== Escherichia coli nrdD (Anaerobic ribonucleoside-triphosphate reductase) ==

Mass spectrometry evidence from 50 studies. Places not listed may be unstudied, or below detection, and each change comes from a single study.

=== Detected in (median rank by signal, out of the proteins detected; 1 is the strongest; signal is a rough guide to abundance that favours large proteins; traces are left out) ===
  cultured cells (Escherichia coli with Eggerthella lenta) — #560 of 1300 (1 study)
  adhered cells — #490 of 950 (1 study)
  cultured cells (Escherichia coli with Escherichia phage hildybeyeler) — #850 of 2400 (1 study)
  cultured cells — #790 of 1900 (42 studies, middle half 450 to 1100)
  cultured cells (Escherichia coli with Escherichia virus T7) — #970 of 2700 (1 study)
  biofilm — #1600 of 2400 (1 study)
  SNU-C5 cells (Homo sapiens with Escherichia coli) — #6200 of 9100 (1 study)

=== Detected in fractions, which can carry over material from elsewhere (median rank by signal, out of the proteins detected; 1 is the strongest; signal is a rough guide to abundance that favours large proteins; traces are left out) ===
  cultured cells, inclusion bodies — #330 of 1100 (1 study)

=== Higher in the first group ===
  Escherichia coli K-12 cells; editing-deficient IleRS vs wild-type IleRS, both with clpB deletion and valine added: 2.7-fold (n=4)
  Escherichia coli K-12 cells; editing-deficient IleRS vs wild-type IleRS, both with clpB deletion and norvaline added: 3.9-fold (n=4)
  Escherichia coli K-12 cells; valine added vs no addition, editing-deficient IleRS with clpB deletion: 3-fold (n=4)
  Escherichia coli K-12 cells; norvaline added vs no addition, editing-deficient IleRS with clpB deletion: 3.2-fold (n=4); this study has 2 more such comparisons
  Escherichia coli W3110 Δrha cells carrying a rhamnose-inducible expression vector, grown in LB; periplasmic hGH production (Hbp signal peptide) vs empty vector: 2.4-fold (n=3)
  Escherichia coli K-12 DH5α cells grown in M9LB medium; early stationary phase vs exponential phase: 3.3-fold (n=3)
  OOPS interphase (protein-RNA adducts) from UV-cross-linked Escherichia coli K-12 DH5α cells grown in M9LB medium; exponential phase vs lag phase: 2.2-fold (n=3)
  OOPS interphase (protein-RNA adducts) from UV-cross-linked Escherichia coli K-12 DH5α cells grown in M9LB medium; early stationary phase vs exponential phase: 1.6-fold (n=3)
  Escherichia coli ATCC 25922 cells grown in LB to early stationary phase; corramycin (0.125x MIC) vs DMSO: 1.6-fold (n=4)
  Escherichia coli BLR(DE3) cells grown in Luria Bertani broth; stationary phase (22 h) vs exponential phase (3 h): 3.2-fold (n=5)
  Escherichia coli BW25113 cells grown in Mueller Hinton broth, exponential phase; tolC ybjP double deletion vs wild type, exponential phase: 1.6-fold (n=3)
  human SNU-C5 colorectal cancer cells; EPEC-1 infection (2 h) vs uninfected: 33-fold (n=2)
  human SNU-C5 colorectal cancer cells; EPEC-2 infection (2 h) vs uninfected: 32-fold (n=2)
  human SNU-C5 colorectal cancer cells; EPEC-1 TirAA infection (2 h) vs uninfected: 46-fold (n=2)

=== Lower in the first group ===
  Escherichia coli K-12 MG1655 cells; L31 deletion vs wild type: 1.6-fold (n=3)
  Escherichia coli BW25113 cultures carrying the pMW118 vector; CP4-57 prophage deletion vs wild type, both with pMW118 vector: 1.8-fold (n=3)
  Escherichia coli MG1655 cultures; CP4-57 prophage deletion vs wild type, mid-log in LB: 1.6-fold (n=3)
  uropathogenic Escherichia coli CFT073 cells grown in MOPS glucose minimal medium; aerobic vs anaerobic growth, wild type: 20-fold (n=3)
  Escherichia coli K-12 MG1655 cells grown in MOPS glucose minimal medium; aerobic vs anaerobic growth, wild type: 9-fold (n=3)
  Escherichia coli K-12 MG1655 cells grown in Gutnick minimal medium and nitrogen-starved for 24 h; hfq deletion vs wild type: 1.5-fold (n=3)
  Escherichia coli ATCC 25922 grown to early stationary phase in Mueller-Hinton broth; nitroxoline-resistant mutant M10 vs wild type: 1.9-fold (n=4)
  Escherichia coli K-12 MG1655 cultures; lon E240K suppressor vs rnpA49 parent, both at 30 C: 1.6-fold (n=2)
  Escherichia coli BW25113 cells grown in M9 minimal medium; glucose plus casamino acids vs glucose only, argR deletion: quantified only in argR glucose (n=3)

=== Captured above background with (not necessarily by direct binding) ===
  photoaffinity probe streptavidin pull-downs from Escherichia coli K-12 lysate; phosphohistidine analog probe pull-down vs methyl control probe pull-down: 3.1-fold (n=3)